== CHAF1B – Chromatin assembly factor 1 subunit B in Bos taurus ==

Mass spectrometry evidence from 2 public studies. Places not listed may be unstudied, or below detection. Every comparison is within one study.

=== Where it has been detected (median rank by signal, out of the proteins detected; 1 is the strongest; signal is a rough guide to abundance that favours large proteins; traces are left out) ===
- MDBK cells (Bos taurus with Caprine alphaherpesvirus 1) | #1300 of 3100 (1 study)
- MDBK cells | #1300 of 3100 (1 study)
- myoblasts | #2200 of 4800 (1 study)

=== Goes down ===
- primary bovine myoblast lines derived from skeletal muscle and expanded in culture; conventional differentiation medium vs undifferentiated myoblasts in myoblast medium: 2.4× (n=2)